## Plasmodium falciparum PFE0165w (Cofilin/actin-depolymerizing factor homolog 1)

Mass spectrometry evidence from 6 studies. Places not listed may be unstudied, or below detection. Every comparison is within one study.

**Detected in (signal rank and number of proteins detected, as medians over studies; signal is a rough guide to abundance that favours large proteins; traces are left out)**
ookinetes	#20 of 1400 (1 study)
stage V gametocytes	#110 of 2300 (1 study)
cultured cells	#220 of 3800 (2 studies, 140 to 300)
asexual blood stage (Plasmodium falciparum with Homo sapiens)	#400 of 5900 (1 study)
gametocytes	#880 of 3500 (2 studies, 51 to 1700)